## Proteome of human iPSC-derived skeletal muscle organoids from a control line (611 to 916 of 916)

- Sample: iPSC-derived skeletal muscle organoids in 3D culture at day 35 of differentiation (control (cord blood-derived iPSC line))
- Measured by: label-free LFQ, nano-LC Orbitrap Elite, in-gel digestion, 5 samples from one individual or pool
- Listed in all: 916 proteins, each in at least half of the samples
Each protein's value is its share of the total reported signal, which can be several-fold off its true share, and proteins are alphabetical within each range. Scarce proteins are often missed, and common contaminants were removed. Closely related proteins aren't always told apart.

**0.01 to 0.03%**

| gene | name |
| --- | --- |
| ACBD3 | Golgi resident protein GCP60 |
| ACLY | ATP-citrate synthase |
| ACOT7 | Cytosolic acyl coenzyme A thioester hydrolase |
| ADD1 | Alpha-adducin |
| AIFM1 | Apoptosis-inducing factor 1, mitochondrial |
| AK1 | Adenylate kinase isoenzyme 1 |
| AKAP12 | A-kinase anchor protein 12 |
| AKR7A2 | Aflatoxin B1 aldehyde reductase member 2 |
| ALCAM | CD166 antigen |
| APEX1 | DNA repair nuclease/redox regulator APEX1 |
| ARCN1 | Coatomer subunit delta |
| ARL3 | ADP-ribosylation factor-like protein 3 |
| ARPC1A | Actin-related protein 2/3 complex subunit 1A |
| ARPC2 | Actin-related protein 2/3 complex subunit 2 |
| ARPC3 | Actin-related protein 2/3 complex subunit 3 |
| ATIC | Bifunctional purine biosynthesis protein ATIC |
| ATP1B3 | Sodium/potassium-transporting ATPase subunit beta-3 |
| ATP2B1 | Plasma membrane calcium-transporting ATPase 1 |
| ATP2B4 | Plasma membrane calcium-transporting ATPase 4 |
| ATXN10 | Ataxin-10 |
| ATXN2L | Ataxin-2-like protein |
| BTBD17 | BTB/POZ domain-containing protein 17 |
| CAD | Multifunctional protein CAD |
| CAPZA2 | F-actin-capping protein subunit alpha-2 |
| CARM1 | Histone-arginine methyltransferase CARM1 |
| CAT | Catalase |
| CDC37 | Hsp90 co-chaperone Cdc37 |
| CDH2 | Cadherin-2 |
| CNTFR | Ciliary neurotrophic factor receptor subunit alpha |
| COPB1 | Coatomer subunit beta |
| COPG1 | Coatomer subunit gamma-1 |
| COPG2 | Coatomer subunit gamma-2 |
| COPS4 | COP9 signalosome complex subunit 4 |
| COPS5 | COP9 signalosome complex subunit 5 |
| COPS8 | COP9 signalosome complex subunit 8 |
| CRKL | Crk-like protein |
| CSNK2A1/CSNK2A3 | Casein kinase II subunit alpha |
| CTNND1 | Catenin delta-1 |
| CTTN | Src substrate cortactin |
| CYB5B | Cytochrome b5 type B |
| DBNL | Drebrin-like protein |
| DCTN3 | Dynactin subunit 3 |
| DLAT | Dihydrolipoyllysine-residue acetyltransferase component of pyruvate dehydrogenase complex, mitochondrial |
| DLD | Dihydrolipoyl dehydrogenase, mitochondrial |
| DNAJB11 | DnaJ homolog subfamily B member 11 |
| DNM2 | Dynamin-2 |
| DPP3 | Dipeptidyl peptidase 3 |
| DYNC1LI1 | Cytoplasmic dynein 1 light intermediate chain 1 |
| DYNC1LI2 | Cytoplasmic dynein 1 light intermediate chain 2 |
| EEF1E1 | Eukaryotic translation elongation factor 1 epsilon-1 |
| EIF2S3/EIF2S3B | Eukaryotic translation initiation factor 2 subunit 3 |
| EIF3A | Eukaryotic translation initiation factor 3 subunit A |
| EIF3B | Eukaryotic translation initiation factor 3 subunit B |
| EIF3C/EIF3CL | Eukaryotic translation initiation factor 3 subunit C |
| EIF3E | Eukaryotic translation initiation factor 3 subunit E |
| EIF3I | Eukaryotic translation initiation factor 3 subunit I |
| EIF4G1 | Eukaryotic translation initiation factor 4 gamma 1 |
| EIF4G2 | Eukaryotic translation initiation factor 4 gamma 2 |
| EIF5 | Eukaryotic translation initiation factor 5 |
| EMILIN1 | EMILIN-1 |
| EPB41 | Protein 4.1 |
| ERLEC1 | Endoplasmic reticulum lectin 1 |
| FARSA | Phenylalanine--tRNA ligase alpha subunit |
| FIS1 | Mitochondrial fission 1 protein |
| FKBP10 | Peptidyl-prolyl cis-trans isomerase FKBP10 |
| FUBP3 | Far upstream element-binding protein 3 |
| G3BP1 | Ras GTPase-activating protein-binding protein 1 |
| G3BP2 | Ras GTPase-activating protein-binding protein 2 |
| GNAQ | Guanine nucleotide-binding protein G(q) subunit alpha |
| GOT1 | Aspartate aminotransferase, cytoplasmic |
| GSN | Gelsolin |
| GSTM2 | Glutathione S-transferase Mu 2 |
| GTF2I | General transcription factor II-I |
| H1-5 | Histone H1.5 |
| HADHA | Trifunctional enzyme subunit alpha, mitochondrial |
| HADHB | Trifunctional enzyme subunit beta, mitochondrial |
| HMGA1 | High mobility group protein HMG-I/HMG-Y |
| HTRA1 | Serine protease HTRA1 |
| IPO5 | Importin-5 |
| IRGQ | Immunity-related GTPase family Q protein |
| IST1 | IST1 homolog |
| ITGB1 | Integrin beta-1 |
| KIF5B | Kinesin-1 heavy chain |
| KPNA3 | Importin subunit alpha-4 |
| L1CAM | Neural cell adhesion molecule L1 |
| LAMB2 | Laminin subunit beta-2 |
| LGALS3BP | Galectin-3-binding protein |
| LRP1 | Prolow-density lipoprotein receptor-related protein 1 |
| LRPPRC | Leucine-rich PPR motif-containing protein, mitochondrial |
| LRRC47 | Leucine-rich repeat-containing protein 47 |
| LRRC59 | Leucine-rich repeat-containing protein 59 |
| LSM2 | U6 snRNA-associated Sm-like protein LSm2 |
| LSS | Lanosterol synthase |
| LUC7L2 | Putative RNA-binding protein Luc7-like 2 |
| MANF | Mesencephalic astrocyte-derived neurotrophic factor |
| MAP4 | Microtubule-associated protein 4 |
| MCTS1/MCTS2 | Malignant T-cell-amplified sequence 1 |
| ME2 | NAD-dependent malic enzyme, mitochondrial |
| MGST3 | Glutathione S-transferase 3, mitochondrial |
| MTHFD1 | C-1-tetrahydrofolate synthase, cytoplasmic |
| MYH8 | Myosin-8 |
| NAPB | Beta-soluble NSF attachment protein |
| NDUFS1 | NADH-ubiquinone oxidoreductase 75 kDa subunit, mitochondrial |
| NOMO2/NOMO3/NOMO1 | BOS complex subunit NOMO2 |
| NOVA1 | RNA-binding protein Nova-1 |
| NUCB1 | Nucleobindin-1 |
| NUP54 | Nucleoporin p54 |
| NUP93 | Nuclear pore complex protein Nup93 |
| OLA1 | Obg-like ATPase 1 |
| OXSR1 | Serine/threonine-protein kinase OSR1 |
| PABPN1 | Polyadenylate-binding protein 2 |
| PCCA | Propionyl-CoA carboxylase alpha chain, mitochondrial |
| PCNA | Proliferating cell nuclear antigen |
| PDCD6IP | Programmed cell death 6-interacting protein |
| PFAS | Phosphoribosylformylglycinamidine synthase |
| PFDN1 | Prefoldin subunit 1 |
| PGM2L1 | Glucose 1,6-bisphosphate synthase |
| PLD3 | 5'-3' exonuclease PLD3 |
| PLIN3 | Perilipin-3 |
| PLOD1 | Procollagen-lysine,2-oxoglutarate 5-dioxygenase 1 |
| PLOD2 | Procollagen-lysine,2-oxoglutarate 5-dioxygenase 2 |
| PLXNA1/PLXNA3 | Plexin-A1 |
| PPP1R12A | Protein phosphatase 1 regulatory subunit 12A |
| PPP2R2A | Serine/threonine-protein phosphatase 2A 55 kDa regulatory subunit B alpha isoform |
| PPT1 | Palmitoyl-protein thioesterase 1 |
| PRCP | Lysosomal Pro-X carboxypeptidase |
| PRKAR2B | cAMP-dependent protein kinase type II-beta regulatory subunit |
| PRKDC | DNA-dependent protein kinase catalytic subunit |
| PRKRA | Interferon-inducible double-stranded RNA-dependent protein kinase activator A |
| PRMT5 | Protein arginine N-methyltransferase 5 |
| PRPF40A | Pre-mRNA-processing factor 40 homolog A |
| PRPF8 | Pre-mRNA-processing-splicing factor 8 |
| PRPS1/PRPS2/PRPS1L1 | Ribose-phosphate pyrophosphokinase 1 |
| PSMA2 | Proteasome subunit alpha type-2 |
| PSMB3 | Proteasome subunit beta type-3 |
| PSMC6 | 26S proteasome regulatory subunit 10B |
| PSMD4 | 26S proteasome non-ATPase regulatory subunit 4 |
| PSMD7 | 26S proteasome non-ATPase regulatory subunit 7 |
| PSME1 | Proteasome activator complex subunit 1 |
| PTK7 | Inactive tyrosine-protein kinase 7 |
| QARS1 | Glutamine--tRNA ligase |
| QDPR | Dihydropteridine reductase |
| RAB14 | Ras-related protein Rab-14 |
| RAB3C | Ras-related protein Rab-3C |
| RANGAP1 | Ran GTPase-activating protein 1 |
| RAP2C | Ras-related protein Rap-2c |
| RBM10 | RNA-binding protein 10 |
| RBM39 | RNA-binding protein 39 |
| RPL10/RPL10L | Large ribosomal subunit protein uL16 |
| RPL17 | Large ribosomal subunit protein uL22 |
| RPL35 | Large ribosomal subunit protein uL29 |
| RPS24 | Small ribosomal subunit protein eS24 |
| RTRAF | RNA transcription, translation and transport factor protein |
| SCRN1 | Secernin-1 |
| SEC22B | Vesicle-trafficking protein SEC22b |
| SEC24C | Protein transport protein Sec24C |
| SEPTIN6 | Septin-6 |
| SF3B1 | Splicing factor 3B subunit 1 |
| SGTA | Small glutamine-rich tetratricopeptide repeat-containing protein alpha |
| SH3BGRL | Adapter SH3BGRL |
| SKP1 | S-phase kinase-associated protein 1 |
| SLC25A13 | Electrogenic aspartate/glutamate antiporter SLC25A13, mitochondrial |
| SMARCC2 | SWI/SNF complex subunit SMARCC2 |
| SMARCE1 | SWI/SNF-related matrix-associated actin-dependent regulator of chromatin subfamily E member 1 |
| SNCG | Gamma-synuclein |
| SNRPA1 | U2 small nuclear ribonucleoprotein A' |
| SNX2 | Sorting nexin-2 |
| SOD2 | Superoxide dismutase [Mn], mitochondrial |
| SON | Protein SON |
| SPTBN2 | Spectrin beta chain, non-erythrocytic 2 |
| SRGAP3 | SLIT-ROBO Rho GTPase-activating protein 3 |
| SRP14 | Signal recognition particle 14 kDa protein |
| SYNCRIP | Heterogeneous nuclear ribonucleoprotein Q |
| TARS1 | Threonine--tRNA ligase 1, cytoplasmic |
| TBCB | Tubulin-folding cofactor B |
| TP53BP1 | TP53-binding protein 1 |
| TPM4 | Tropomyosin alpha-4 chain |
| TPR | Nucleoprotein TPR |
| UBQLN1 | Ubiquilin-1 |
| UBXN1 | UBX domain-containing protein 1 |
| UQCRB | Cytochrome b-c1 complex subunit 7 |
| USO1 | General vesicular transport factor p115 |
| VANGL2 | Vang-like protein 2 |
| VCL | Vinculin |
| WARS1 | Tryptophan--tRNA ligase, cytoplasmic |
| WDR18 | WD repeat-containing protein 18 |
| XPO1 | Exportin-1 |

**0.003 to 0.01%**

| gene | description |
| --- | --- |
| ABHD10 | Palmitoyl-protein thioesterase ABHD10, mitochondrial |
| ACADVL | Very long-chain specific acyl-CoA dehydrogenase, mitochondrial |
| ACTN1 | Alpha-actinin-1 |
| ADAR | Double-stranded RNA-specific adenosine deaminase |
| AGFG1 | Arf-GAP domain and FG repeat-containing protein 1 |
| AP1B1 | AP-1 complex subunit beta-1 |
| ATAD3A/ATAD3B | ATPase family AAA domain-containing protein 3A |
| ATAT1 | Alpha-tubulin N-acetyltransferase 1 |
| CACNA2D1 | Voltage-dependent calcium channel subunit alpha-2/delta-1 |
| CACNA2D2 | Voltage-dependent calcium channel subunit alpha-2/delta-2 |
| CALD1 | Caldesmon |
| CAMK2D/CAMK2A | Calcium/calmodulin-dependent protein kinase type II subunit delta |
| CDC42EP4 | Cdc42 effector protein 4 |
| CDK5RAP3 | CDK5 regulatory subunit-associated protein 3 |
| CELSR2 | Cadherin EGF LAG seven-pass G-type receptor 2 |
| COL6A1 | Collagen alpha-1(VI) chain |
| COPA | Coatomer subunit alpha |
| COPS3 | COP9 signalosome complex subunit 3 |
| COPZ1 | Coatomer subunit zeta-1 |
| CORO7 | Coronin-7 |
| CRK | Adapter molecule crk |
| CTPS1 | CTP synthase 1 |
| DDX46 | Probable ATP-dependent RNA helicase DDX46 |
| DNM1 | Dynamin-1 |
| EDC4 | Enhancer of mRNA-decapping protein 4 |
| EFHD2 | EF-hand domain-containing protein D2 |
| EIF1/EIF1B | Eukaryotic translation initiation factor 1 |
| EMC2 | ER membrane protein complex subunit 2 |
| EPB41L2 | Band 4.1-like protein 2 |
| EPS15L1 | Epidermal growth factor receptor substrate 15-like 1 |
| FIP1L1 | Pre-mRNA 3'-end-processing factor FIP1 |
| FLNC | Filamin-C |
| FLOT1 | Flotillin-1 |
| G6PD | Glucose-6-phosphate 1-dehydrogenase |
| GARS1 | Glycine--tRNA ligase |
| GGH | Gamma-glutamyl hydrolase |
| GMPS | GMP synthase [glutamine-hydrolyzing] |
| GNS | N-acetylglucosamine-6-sulfatase |
| GPX1 | Glutathione peroxidase 1 |
| GSR | Glutathione reductase, mitochondrial |
| GYS1 | Glycogen [starch] synthase, muscle |
| HCFC1 | Host cell factor 1 |
| HNRNPH2 | Heterogeneous nuclear ribonucleoprotein H2 |
| HSPH1 | Heat shock protein 105 kDa |
| IARS1 | Isoleucine--tRNA ligase, cytoplasmic |
| IMPA1 | Inositol monophosphatase 1 |
| IPO9 | Importin-9 |
| KARS1 | Lysine--tRNA ligase |
| KLC4 | Kinesin light chain 4 |
| KPNA1/KPNA5 | Importin subunit alpha-5 |
| KRT8 | Keratin, type II cytoskeletal 8 |
| LAMTOR3 | Ragulator complex protein LAMTOR3 |
| LAP3 | Cytosol aminopeptidase |
| LLGL1 | Lethal(2) giant larvae protein homolog 1 |
| MCM2 | DNA replication licensing factor MCM2 |
| MOGS | Mannosyl-oligosaccharide glucosidase |
| MPST | 3-mercaptopyruvate sulfurtransferase |
| MSI2 | RNA-binding protein Musashi homolog 2 |
| MTCH2 | Mitochondrial carrier homolog 2 |
| NDNF | Protein NDNF |
| NHERF1 | Na(+)/H(+) exchange regulatory cofactor NHE-RF1 |
| NID2 | Nidogen-2 |
| NNT | NAD(P) transhydrogenase, mitochondrial |
| NUMA1 | Nuclear mitotic apparatus protein 1 |
| NUP155 | Nuclear pore complex protein Nup155 |
| OGDH | 2-oxoglutarate dehydrogenase complex component E1 |
| OPA1 | Dynamin-like GTPase OPA1, mitochondrial |
| PABPC4 | Polyadenylate-binding protein 4 |
| PCCB | Propionyl-CoA carboxylase beta chain, mitochondrial |
| PEA15 | Astrocytic phosphoprotein PEA-15 |
| PELP1 | Proline-, glutamic acid- and leucine-rich protein 1 |
| PFDN2 | Prefoldin subunit 2 |
| PFKL | ATP-dependent 6-phosphofructokinase, liver type |
| PGM1 | Phosphoglucomutase-1 |
| PGRMC2 | Membrane-associated progesterone receptor component 2 |
| PITPNA | Phosphatidylinositol transfer protein alpha isoform |
| PLCD1 | 1-phosphatidylinositol 4,5-bisphosphate phosphodiesterase delta-1 |
| PLCG1 | 1-phosphatidylinositol 4,5-bisphosphate phosphodiesterase gamma-1 |
| PON2 | Serum paraoxonase/arylesterase 2 |
| POR | NADPH--cytochrome P450 reductase |
| POSTN | Periostin |
| PPIL1 | Peptidyl-prolyl cis-trans isomerase-like 1 |
| PRXL2A | Peroxiredoxin-like 2A |
| PSMD5 | 26S proteasome non-ATPase regulatory subunit 5 |
| RAP1GDS1 | Rap1 GTPase-GDP dissociation stimulator 1 |
| RARS1 | Arginine--tRNA ligase, cytoplasmic |
| RBFOX2 | RNA binding protein fox-1 homolog 2 |
| RBM12B | RNA-binding protein 12B |
| RBP1 | Retinol-binding protein 1 |
| RO60 | RNA-binding protein RO60 |
| RPRD1B | Regulation of nuclear pre-mRNA domain-containing protein 1B |
| SCAMP3 | Secretory carrier-associated membrane protein 3 |
| SCFD1 | Sec1 family domain-containing protein 1 |
| SEC13 | Protein SEC13 homolog |
| SEC31A | Protein transport protein Sec31A |
| SF1 | Splicing factor 1 |
| SF3B6 | Splicing factor 3B subunit 6 |
| SNRNP40 | U5 small nuclear ribonucleoprotein 40 kDa protein |
| SORT1 | Sortilin |
| SRC | Proto-oncogene tyrosine-protein kinase Src |
| SRRM1 | Serine/arginine repetitive matrix protein 1 |
| SSR4 | Translocon-associated protein subunit delta |
| TFRC | Transferrin receptor protein 1 |
| TIMM44 | Mitochondrial import inner membrane translocase subunit TIM44 |
| TMX1 | Thioredoxin-related transmembrane protein 1 |
| TNC | Tenascin |
| TOMM70 | Mitochondrial import receptor subunit TOM70 |
| TPP2 | Tripeptidyl-peptidase 2 |
| UBAP2L | Ubiquitin-associated protein 2-like |
| UBE2L3/UBE2L5 | Ubiquitin-conjugating enzyme E2 L3 |
| WDR1 | WD repeat-containing protein 1 |
| ZNF207 | BUB3-interacting and GLEBS motif-containing protein ZNF207 |

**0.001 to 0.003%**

| gene name | name |
| --- | --- |
| BZW2 | eIF5-mimic protein 1 |
| GFPT1 | Glutamine--fructose-6-phosphate aminotransferase [isomerizing] 1 |
| MAP2K6 | Dual specificity mitogen-activated protein kinase kinase 6 |
| PRKACA | cAMP-dependent protein kinase catalytic subunit alpha |
| PTGR1 | Prostaglandin reductase 1 |
| SRL | Sarcalumenin |

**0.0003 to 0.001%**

| gene | name |
| --- | --- |
| COL6A3 | Collagen alpha-3(VI) chain |